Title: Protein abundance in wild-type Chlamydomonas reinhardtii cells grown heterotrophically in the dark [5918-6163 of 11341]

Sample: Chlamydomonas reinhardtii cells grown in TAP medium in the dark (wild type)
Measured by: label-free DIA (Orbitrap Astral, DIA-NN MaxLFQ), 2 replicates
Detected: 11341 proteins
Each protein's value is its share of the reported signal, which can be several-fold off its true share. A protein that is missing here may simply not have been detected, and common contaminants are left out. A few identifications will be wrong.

CHLRE_06g251951v5, Uncharacterized protein	6.3 ppm
CHLRE_06g269100v5, N-acetyltransferase domain-containing protein	6.3 ppm
CHLRE_16g675246v5, Uncharacterized protein	6.3 ppm
CHLRE_12g515550v5, Uncharacterized protein	6.3 ppm
CHLRE_13g584700v5, type II protein arginine methyltransferase	6.3 ppm
CHLRE_01g033091v5, Diphthine--ammonia ligase	6.3 ppm
CHLRE_16g692600v5, Ubiquitin-like protease family profile domain-containing protein	6.3 ppm
CHLRE_01g044850v5, RING-type domain-containing protein	6.3 ppm
CHLRE_12g487950v5, EGF-like domain-containing protein	6.3 ppm
Cre16.g666100_4532.1.p	6.3 ppm
CHLRE_06g272000v5, Vacuole membrane protein	6.3 ppm
CHLRE_05g239151v5, Uncharacterized protein	6.3 ppm
CHLRE_12g517500v5, Golgin-84	6.3 ppm
CHLRE_03g189650v5, histone acetyltransferase	6.3 ppm
CHLRE_17g706300v5, DNA 5'-3' helicase	6.3 ppm
CHLRE_12g522850v5, RNA helicase	6.3 ppm
CHLRE_09g417100v5, Uncharacterized protein	6.3 ppm
CHLRE_12g499600v5, Aminotransferase class V domain-containing protein	6.2 ppm
CHLRE_07g328750v5, Uncharacterized protein	6.2 ppm
CHLRE_07g331800v5, Carbohydrate kinase PfkB domain-containing protein	6.2 ppm
CHLRE_10g443950v5, U-box domain-containing protein	6.2 ppm
CHLRE_02g105600v5, Protein kinase domain-containing protein	6.2 ppm
CHLRE_09g408150v5, Uncharacterized protein	6.2 ppm
CHLRE_14g632783v5, Cyclin-like domain-containing protein	6.2 ppm
CHLRE_06g272350v5, Uncharacterized protein	6.2 ppm
CHLRE_05g235650v5, Uncharacterized protein	6.2 ppm
CHLRE_06g297300v5, Uncharacterized protein	6.2 ppm
CHLRE_10g453000v5, DUF3172 domain-containing protein	6.2 ppm
CHLRE_16g682475v5, Uncharacterized protein	6.2 ppm
CHLRE_16g694000v5, BACK domain-containing protein	6.2 ppm
CHLRE_12g492200v5, PHD-type domain-containing protein	6.2 ppm
CHLRE_01g053750v5, BPL/LPL catalytic domain-containing protein	6.2 ppm
CHLRE_03g181600v5, Uncharacterized protein	6.2 ppm
CHLRE_03g144524v5, Fungal lipase-type domain-containing protein	6.2 ppm
CHLRE_03g189050v5, Glycoprotein endo-alpha-1,2-mannosidase-like protein	6.2 ppm
CHLRE_16g675973v5, Uncharacterized protein	6.2 ppm
CHLRE_02g112300v5, Calpain catalytic domain-containing protein	6.2 ppm
CHLRE_04g220000v5, Protein kinase domain-containing protein	6.2 ppm
CHLRE_01g010650v5, DUF3730 domain-containing protein	6.2 ppm
CHLRE_06g253404v5, RNA-polymerase II-associated protein 3-like C-terminal domain-containing protein	6.2 ppm
CHLRE_01g026150v5, Uncharacterized protein	6.2 ppm
CHLRE_17g731050v5, ABC transporter domain-containing protein	6.2 ppm
CHLRE_12g529200v5, CCHC-type domain-containing protein	6.2 ppm
CHLRE_16g690450v5, Radial spoke protein 10	6.2 ppm
Cre34.g802206_4532.1.p	6.2 ppm
CHLRE_12g523650v5, SET domain-containing protein	6.2 ppm
Cre05.g800578_4532.1.p	6.2 ppm, detected in 1 of 2
CHLRE_06g294200v5, DNA ligase (NAD(+))	6.2 ppm
CHLRE_03g152100v5, Xrn1 N-terminal domain-containing protein	6.2 ppm
CHLRE_06g272300v5, Phosphoglycerate mutase	6.2 ppm
Cre22.g802170_4532.1.p	6.2 ppm
CHLRE_17g720550v5, DUF1990 domain-containing protein	6.2 ppm
CHLRE_13g603100v5, Glycosyl transferase CAP10 domain-containing protein	6.2 ppm
CHLRE_02g117200v5, Glycoside hydrolase family 42 N-terminal domain-containing protein	6.2 ppm
CHLRE_10g447850v5, Uncharacterized protein	6.2 ppm
CHLRE_01g036950v5, Adenosylcobinamide-GDP ribazoletransferase	6.2 ppm
CHLRE_03g159700v5, Uncharacterized protein	6.2 ppm
CHLRE_12g535750v5, CN hydrolase domain-containing protein	6.2 ppm
CHLRE_12g518550v5, Uncharacterized protein	6.2 ppm
CHLRE_19g750697v5, RAP domain-containing protein	6.1 ppm
CHLRE_02g113850v5, hydroxymethylbilane synthase	6.1 ppm
CHLRE_17g696550v5, Uncharacterized protein	6.1 ppm
CHLRE_12g509700v5, Uncharacterized protein	6.1 ppm
CHLRE_03g152450v5, FHA domain-containing protein	6.1 ppm
CHLRE_01g027850v5, NADH:ubiquinone oxidoreductase intermediate-associated protein 30 domain-containing protein	6.1 ppm
CHLRE_07g338200v5, Uncharacterized protein	6.1 ppm
CHLRE_08g370300v5, Transcription and mRNA export factor ENY2	6.1 ppm
CHLRE_24g755647v5, C3H1-type domain-containing protein	6.1 ppm
CHLRE_14g625625v5, AAA+ ATPase domain-containing protein	6.1 ppm
CHLRE_05g234664v5, ATP-dependent (S)-NAD(P)H-hydrate dehydratase	6.1 ppm
CHLRE_12g490600v5, Uncharacterized protein	6.1 ppm
CHLRE_01g024900v5, RRM domain-containing protein	6.1 ppm
CHLRE_13g573700v5, Nucleotide-diphospho-sugar transferase domain-containing protein	6.1 ppm
CHLRE_09g389150v5, Uncharacterized protein	6.1 ppm
CHLRE_06g271650v5, Uncharacterized protein	6.1 ppm
CHLRE_15g637350v5, tRNA/rRNA methyltransferase SpoU type domain-containing protein	6.1 ppm
CHLRE_02g073500v5, Trichohyalin-plectin-homology domain-containing protein	6.1 ppm
CHLRE_09g406300v5, Uncharacterized protein	6.1 ppm
CHLRE_14g610351v5, Uncharacterized protein	6.1 ppm
CHLRE_09g410350v5, Uncharacterized protein	6.1 ppm
CHLRE_01g030150v5, Mini-chromosome maintenance complex-binding protein	6.1 ppm
CHLRE_02g099000v5, Uncharacterized protein	6.1 ppm
CHLRE_06g280800v5, Tetratricopeptide SHNi-TPR domain-containing protein	6.1 ppm
CHLRE_06g259200v5, Selenocysteine-specific elongation factor	6.1 ppm
CHLRE_03g156300v5, Dynein regulatory complex protein 12	6.1 ppm
CHLRE_02g094650v5, Uncharacterized protein	6.1 ppm
CHLRE_13g604501v5, U-box domain-containing protein	6.1 ppm
CHLRE_10g429000v5, UBC core domain-containing protein	6.1 ppm
CHLRE_06g256400v5, Uncharacterized protein	6.1 ppm
CHLRE_01g015500v5, Uncharacterized protein	6.1 ppm
CHLRE_12g520150v5, RNA helicase	6.1 ppm
CHLRE_06g278259v5, FIST C-domain domain-containing protein	6.1 ppm
CHLRE_02g115900v5, Uncharacterized protein	6 ppm
CHLRE_03g179750v5, EamA domain-containing protein	6 ppm
CHLRE_17g699100v5, PNPLA domain-containing protein	6 ppm
CHLRE_09g386119v5, Methyltransferase domain-containing protein	6 ppm
CHLRE_09g401960v5, Sulfotransferase	6 ppm
CHLRE_03g180200v5, Uncharacterized protein	6 ppm
CHLRE_01g017100v5, Phospholipid/glycerol acyltransferase domain-containing protein	6 ppm
CHLRE_02g086050v5, Pseudouridine synthase I TruA alpha/beta domain-containing protein	6 ppm
CHLRE_11g467730v5, Uncharacterized protein	6 ppm
CHLRE_03g159400v5, THIF-type NAD/FAD binding fold domain-containing protein	6 ppm
CHLRE_16g681802v5, Protein kinase domain-containing protein	6 ppm
CHLRE_07g321350v5, PhoD-like phosphatase metallophosphatase domain-containing protein	6 ppm
CHLRE_01g043100v5, Secondary thiamine-phosphate synthase enzyme	6 ppm
CHLRE_01g032150v5, Uncharacterized protein	6 ppm
CHLRE_13g586750v5, Uncharacterized protein	6 ppm
CHLRE_03g177250v5, Uncharacterized protein	6 ppm
CHLRE_12g489600v5, S1 motif domain-containing protein	6 ppm
CHLRE_16g665700v5, F-box domain-containing protein	6 ppm
CHLRE_07g339554v5, Uncharacterized protein	6 ppm
CHLRE_06g254350v5, Uncharacterized protein	6 ppm
CHLRE_11g482700v5, HMG box domain-containing protein	6 ppm
CHLRE_16g673841v5, SREBP regulating gene protein	6 ppm
CHLRE_10g458050v5, Uncharacterized protein	6 ppm
CHLRE_03g157450v5, HicB-like antitoxin of toxin-antitoxin system domain-containing protein	6 ppm
CHLRE_07g325716v5, DNA ligase	6 ppm
CHLRE_07g339200v5, Uncharacterized protein	6 ppm
CHLRE_10g424775v5, P-type ATPase A domain-containing protein	6 ppm
CHLRE_12g516350v5, Heme O synthase	6 ppm
CHLRE_09g390430v5, FHA domain-containing protein	5.9 ppm
CHLRE_17g725100v5, DNA topoisomerase	5.9 ppm
CHLRE_05g246300v5, Uncharacterized protein	5.9 ppm
CHLRE_01g008500v5, Uncharacterized protein	5.9 ppm
CHLRE_09g399738v5, Uncharacterized protein	5.9 ppm
CHLRE_12g511750v5, Uncharacterized protein	5.9 ppm
CHLRE_09g393580v5, BRO1 domain-containing protein	5.9 ppm
CHLRE_16g692300v5, Uncharacterized protein	5.9 ppm
CHLRE_02g084550v5, N-acetyltransferase domain-containing protein	5.9 ppm
CHLRE_11g467950v5, Uncharacterized protein	5.9 ppm
CHLRE_09g408700v5, WW domain-containing protein	5.9 ppm
CHLRE_17g724700v5, Rieske domain-containing protein	5.9 ppm
CHLRE_10g454450v5, PPM-type phosphatase domain-containing protein	5.9 ppm
CHLRE_16g694500v5, J domain-containing protein	5.9 ppm
CHLRE_03g152250v5, Uncharacterized protein	5.9 ppm
CHLRE_09g399104v5, Uncharacterized protein	5.9 ppm
CHLRE_04g224250v5, Uncharacterized protein	5.9 ppm
CHLRE_12g558250v5, V-SNARE coiled-coil homology domain-containing protein	5.9 ppm
CHLRE_06g266800v5, Fe/B12 periplasmic-binding domain-containing protein	5.9 ppm
CHLRE_10g465500v5, AB hydrolase-1 domain-containing protein	5.9 ppm
CHLRE_06g278228v5, Uncharacterized protein	5.9 ppm
CHLRE_09g393913v5, GTP cyclohydrolase 1	5.9 ppm
CHLRE_06g284050v5, YEATS domain-containing protein	5.9 ppm
CHLRE_09g408500v5, 2-(3-amino-3-carboxypropyl)histidine synthase subunit 1	5.9 ppm
CHLRE_13g582476v5, NAD(+) diphosphatase	5.9 ppm
CHLRE_03g171751v5, CNNM transmembrane domain-containing protein	5.9 ppm
CHLRE_01g018450v5, DUF1214 domain-containing protein	5.9 ppm
CHLRE_02g111150v5, EGF-like domain-containing protein	5.9 ppm
CHLRE_09g392319v5, Uncharacterized protein	5.9 ppm
CHLRE_01g004700v5, Cytochrome b561 domain-containing protein	5.9 ppm
CHLRE_17g729750v5, N-acetyltransferase domain-containing protein	5.9 ppm
CHLRE_02g144251v5, Nucleotide-diphospho-sugar transferase domain-containing protein	5.9 ppm
CHLRE_03g189600v5, Uncharacterized protein	5.9 ppm
CHLRE_07g347500v5, Uncharacterized protein	5.9 ppm
CHLRE_13g607850v5, RRM domain-containing protein	5.9 ppm
CHLRE_05g242900v5, Nuclear nucleic acid-binding protein C1D	5.9 ppm
Cre06.g279474_4532.1.p	5.9 ppm
CHLRE_03g177950v5, Uncharacterized protein	5.9 ppm
CHLRE_14g627433v5, Uncharacterized protein	5.9 ppm
CHLRE_07g325700v5, SNF2 N-terminal domain-containing protein	5.9 ppm
CHLRE_06g271400v5, Uncharacterized protein	5.8 ppm
CHLRE_12g492450v5, Uncharacterized protein	5.8 ppm
CHLRE_03g167924v5, Very-long-chain (3R)-3-hydroxyacyl-CoA dehydratase	5.8 ppm
CHLRE_01g038100v5, Uncharacterized protein	5.8 ppm
CHLRE_12g507050v5, EF-hand domain-containing protein	5.8 ppm
CHLRE_12g509300v5, Uncharacterized protein	5.8 ppm
CHLRE_12g551100v5, Uncharacterized protein	5.8 ppm
CHLRE_01g053450v5, Guanylate cyclase domain-containing protein	5.8 ppm
CHLRE_16g694950v5, Protein kinase domain-containing protein	5.8 ppm
CHLRE_09g396587v5, Uncharacterized protein	5.8 ppm
CHLRE_06g278186v5, TIR domain-containing protein	5.8 ppm
CHLRE_12g542000v5, D-aminoacyl-tRNA deacylase	5.8 ppm
CHLRE_13g587550v5, PAS domain-containing protein	5.8 ppm
CHLRE_16g663050v5, GB1/RHD3-type G domain-containing protein	5.8 ppm
CFAP300, Cilia- and flagella-associated protein 300	5.8 ppm
CHLRE_02g147050v5, Flagellar associated protein	5.8 ppm
CHLRE_13g565400v5, Uncharacterized protein	5.8 ppm
CHLRE_12g502400v5, Uncharacterized protein	5.8 ppm
CHLRE_12g537500v5, SAC domain-containing protein	5.8 ppm
CHLRE_06g299850v5, Uncharacterized protein	5.8 ppm
CHLRE_06g279700v5, G8 domain-containing protein	5.8 ppm
CHLRE_01g034100v5, Uncharacterized protein	5.8 ppm
CHLRE_17g744797v5, Uncharacterized protein	5.8 ppm
CHLRE_09g389550v5, J domain-containing protein	5.8 ppm
CHLRE_16g651350v5, Ubiquitin-like domain-containing protein	5.8 ppm
CHLRE_10g455451v5, Uncharacterized protein	5.8 ppm
CHLRE_12g548550v5, Uncharacterized protein	5.8 ppm
CHLRE_03g206900v5, Protein kinase domain-containing protein	5.8 ppm
CHLRE_14g623850v5, Protein kinase domain-containing protein	5.8 ppm
CHLRE_14g608700v5, Aminotransferase class I/classII large domain-containing protein	5.8 ppm
CHLRE_06g278129v5, Mitochondrial transcription termination factor	5.8 ppm
Cre15.g801739_4532.1.p	5.8 ppm
CHLRE_03g165650v5, Trafficking protein particle complex subunit 2-like protein	5.7 ppm
CHLRE_03g170100v5, CCD97-like C-terminal domain-containing protein	5.7 ppm
CHLRE_16g694250v5, F-box domain-containing protein	5.7 ppm
CHLRE_17g731550v5, Uncharacterized protein	5.7 ppm
CHLRE_12g544450v5, Flagellar associated protein	5.7 ppm
CHLRE_06g248850v5, non-specific serine/threonine protein kinase	5.7 ppm
CHLRE_12g512500v5, Chromosome segregation in meiosis protein 3 domain-containing protein	5.7 ppm
CHLRE_03g205137v5, Uncharacterized protein	5.7 ppm
CHLRE_06g283850v5, Uncharacterized protein	5.7 ppm
CHLRE_17g736750v5, Uncharacterized protein	5.7 ppm
CHLRE_02g087250v5, Uncharacterized protein	5.7 ppm
CHLRE_16g659050v5, Mandelate racemase/muconate lactonizing enzyme C-terminal domain-containing protein	5.7 ppm
CHLRE_01g009700v5, PPM-type phosphatase domain-containing protein	5.7 ppm
CHLRE_16g657150v5, Uncharacterized protein	5.7 ppm
CHLRE_13g569700v5, Uncharacterized protein	5.7 ppm
CHLRE_01g027450v5, Thioredoxin domain-containing protein	5.7 ppm
CHLRE_10g455650v5, Hcy-binding domain-containing protein	5.7 ppm
CHLRE_16g669450v5, Lon N-terminal domain-containing protein	5.7 ppm
CHLRE_16g668200v5, PHD finger protein ING	5.7 ppm
Cre01.g800139_4532.1.p	5.7 ppm
CHLRE_05g234657v5, Threonylcarbamoyl-AMP synthase	5.7 ppm
CHLRE_02g095107v5, Nucleotide-sugar transporter	5.7 ppm
CHLRE_06g306000v5, Glyoxal or galactose oxidase	5.7 ppm
CHLRE_02g144900v5, Calcineurin-like phosphoesterase domain-containing protein	5.7 ppm
CHLRE_09g388050v5, Uncharacterized protein	5.7 ppm
CHLRE_12g529350v5, Methyltransferase type 11 domain-containing protein	5.7 ppm
CHLRE_02g087000v5, MYND-type domain-containing protein	5.7 ppm
CHLRE_06g257250v5, Bardet-Biedl syndrome 2 protein homolog	5.7 ppm
BSD2, Protein BUNDLE SHEATH DEFECTIVE 2, chloroplastic	5.7 ppm
CHLRE_16g680300v5, Uncharacterized protein	5.7 ppm
CHLRE_10g429350v5, Phytanoyl-CoA dioxygenase	5.7 ppm
CHLRE_06g268501v5, A-kinase anchor protein 7-like phosphoesterase domain-containing protein	5.7 ppm
CHLRE_16g680150v5, Uncharacterized protein	5.7 ppm
CHLRE_01g041400v5, Protein kinase domain-containing protein	5.6 ppm
CHLRE_12g538300v5, Protein kinase domain-containing protein	5.6 ppm
CHLRE_12g541850v5, acylphosphatase	5.6 ppm
CHLRE_10g444000v5, Uncharacterized protein	5.6 ppm
CHLRE_08g385300v5, Uncharacterized protein	5.6 ppm
CHLRE_19g750397v5, Peptidoglycan binding-like domain-containing protein	5.6 ppm
CHLRE_13g588350v5, PI3K/PI4K catalytic domain-containing protein	5.6 ppm
CHLRE_09g391541v5, FCP1 homology domain-containing protein	5.6 ppm
CHLRE_09g388875v5, Protein kinase domain-containing protein	5.6 ppm
CHLRE_10g418150v5, Calponin-homology (CH) domain-containing protein	5.6 ppm
CHLRE_17g712850v5, Thioredoxin domain-containing protein	5.6 ppm
CHLRE_11g467554v5, Peptidase S54 rhomboid domain-containing protein	5.6 ppm
CHLRE_03g207500v5, Uncharacterized protein	5.6 ppm
CHLRE_10g425450v5, Amine oxidase domain-containing protein	5.6 ppm
CHLRE_12g541150v5, tRNA-uridine aminocarboxypropyltransferase	5.6 ppm
CHLRE_10g451100v5, AB hydrolase-1 domain-containing protein	5.6 ppm
CHLRE_16g665900v5, Uncharacterized protein	5.6 ppm
CHLRE_12g531750v5, Glycosyl transferase CAP10 domain-containing protein	5.6 ppm
CFAP46, Cilia- and flagella-associated protein 46	5.6 ppm
CHLRE_04g217907v5, VASt domain-containing protein	5.6 ppm
CHLRE_18g748797v5, Methyltransferase domain-containing protein	5.6 ppm